# RTN4IP1 NAD(P)H oxidoreductase RTN4IP1, mitochondrial, Sus scrofa

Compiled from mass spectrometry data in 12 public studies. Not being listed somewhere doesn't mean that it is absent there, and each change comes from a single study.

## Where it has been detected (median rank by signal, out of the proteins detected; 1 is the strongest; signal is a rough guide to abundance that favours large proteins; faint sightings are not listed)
  left atrium | #770 of 5200 (1 study)
  right atrium | #800 of 5200 (1 study)
  right ventricle | #810 of 5000 (1 study)
  left ventricle | #900 of 5000 (1 study)
  skeletal muscle | #890 of 3000 (1 study)
  heart | #890 of 2400 (1 study)
  anterior pituitary cells | #1600 of 6400 (1 study)
  heart | #840 of 1400 (1 study)
  heart left ventricle | #1500 of 3500 (1 study)
  pancreatic ductal organoids | #2900 of 8300 (1 study)
  kidney | #1900 of 3300 (1 study)
  liver | #2800 of 5600 (1 study)
  caudate nucleus | #2800 of 5100 (1 study)
  cerebral cortex | #2700 of 4600 (1 study)
  pituitary gland | #3500 of 6400 (1 study)
  pancreas | #4700 of 6900 (1 study)

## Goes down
  Duchenne muscular dystrophy model (DMD exon 52 deletion) vs wild type — skeletal muscle (tibialis cranialis) of 3.5-month-old pigs — 2× (n=3)